Ceramide and sphingomyelin species in mitochondria from human U2OS cells

Mitochondria were isolated from untreated human U2OS osteosarcoma cells by homogenization and differential centrifugation. Ceramide and sphingomyelin species were then measured by liquid chromatography–tandem mass spectrometry. Each species is named by its sphingoid base (18:1;O2, sphingosine) and its N-linked fatty acyl chain.

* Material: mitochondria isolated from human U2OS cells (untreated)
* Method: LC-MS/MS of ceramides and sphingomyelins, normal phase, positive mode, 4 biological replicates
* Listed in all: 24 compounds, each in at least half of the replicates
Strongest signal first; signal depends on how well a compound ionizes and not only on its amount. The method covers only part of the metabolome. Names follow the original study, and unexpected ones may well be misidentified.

SM 18:1;O2/16:0; Cer 18:1;O2/16:0; Cer 18:1;O2/24:1; SM 18:1;O2/24:1; SM 18:1;O2/16:1; Cer 18:1;O2/24:0; SM 18:1;O2/14:0; Cer 18:1;O2/16:1; SM 18:1;O2/24:0.
SM 18:1;O2/18:0; Cer 18:1;O2/18:0; Cer 18:1;O2/14:0; Cer 18:1;O2/22:0; SM 18:1;O2/22:0; SM 18:1;O2/22:1; SM 18:1;O2/18:1; Cer 18:1;O2/26:1; Cer 18:1;O2/18:1.
SM 18:1;O2/20:0; Cer 18:1;O2/20:0; Cer 18:1;O2/26:0; SM 18:1;O2/26:1; Cer 18:1;O2/22:1; SM 18:1;O2/26:0.

Sphingomyelin 16:0 and ceramide 16:0 dominate, and the very-long-chain 24:1 species come next in both classes, with ceramide 24:0 close behind; this is the usual pattern for human cultured cells.